**Incubation time and metabolites in the buffer of mouse skeletal muscle mitochondria given palmitoyl carnitine**

Mitochondria isolated from mouse skeletal muscle were incubated with 9.6 uM palmitoyl carnitine. The buffer outside the mitochondria was sampled after 20 minutes and compared with samples taken at the start. Palmitoyl carnitine is the form in which long-chain fatty acids cross the inner mitochondrial membrane, so it feeds beta-oxidation without needing carnitine palmitoyltransferase 1.

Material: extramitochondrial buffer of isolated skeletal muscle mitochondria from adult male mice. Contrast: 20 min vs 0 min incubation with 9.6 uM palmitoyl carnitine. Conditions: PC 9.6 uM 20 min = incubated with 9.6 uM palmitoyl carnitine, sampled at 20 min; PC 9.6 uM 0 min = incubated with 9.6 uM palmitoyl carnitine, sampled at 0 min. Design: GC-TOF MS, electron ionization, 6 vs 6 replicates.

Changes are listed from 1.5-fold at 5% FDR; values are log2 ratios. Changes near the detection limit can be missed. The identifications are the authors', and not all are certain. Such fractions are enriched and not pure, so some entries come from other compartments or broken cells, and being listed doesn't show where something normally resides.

Of 63 compounds compared, none was higher and 3 lower in “PC 9.6 uM 20 min” than in “PC 9.6 uM 0 min”.

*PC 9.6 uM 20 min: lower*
- Malic acid — -1.9, 6/6 agree
- Palmitic acid — -1.7, 6/6 agree
- Fumaric acid — -1.3, 6/6 agree

All three detected changes are decreases: malate, free palmitic acid and fumarate, two of them TCA-cycle intermediates. Free palmitic acid may come from hydrolysis of the supplied palmitoyl carnitine, since free palmitate was not itself added.